## Drosophila melanogaster Dhrs4 Dehydrogenase/reductase 4

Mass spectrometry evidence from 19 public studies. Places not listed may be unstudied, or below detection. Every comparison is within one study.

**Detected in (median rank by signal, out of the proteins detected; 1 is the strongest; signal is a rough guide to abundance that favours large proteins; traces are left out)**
whole body | #710 of 4300 (2 studies, 650 to 760)
larva | #960 of 5100 (2 studies, 920 to 1000)
head | #990 of 5300 (3 studies, 720 to 1000)
prepupa | #1300 of 6900 (1 study)
flight muscle | #840 of 2200 (1 study)
midgut | #810 of 1900 (2 studies, 790 to 820)
S2R+ cells | #1600 of 4200 (1 study)
embryo | #980 of 1600 (1 study)
testis | #1900 of 5700 (1 study)

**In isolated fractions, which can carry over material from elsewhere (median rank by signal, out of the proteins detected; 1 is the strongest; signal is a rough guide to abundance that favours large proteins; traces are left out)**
L2-4 cells, chromatin | #330 of 3400 (1 study)
embryo, nucleus | #490 of 3600 (1 study)
S2 cells, lipid droplets | #530 of 4100 (1 study)
L2-4 cells, soluble nuclear extract | #540 of 3800 (1 study)
brain, mitochondria | #420 of 2000 (1 study)
L2-4 cells, membranes | #850 of 3900 (1 study)

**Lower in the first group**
dissected guts of adult female Drosophila melanogaster; P. entomophila infection (16 h) vs uninfected: 1.5× (n=5)

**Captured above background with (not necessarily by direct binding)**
oligo-dT polyA+ RNA pull-downs from Drosophila S2 cells; formaldehyde crosslinked vs non-crosslinked: quantified only in FA (n=3)

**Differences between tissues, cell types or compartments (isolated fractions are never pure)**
Drosophila melanogaster; jump muscle vs flight muscle: 2.9× lower (n=2)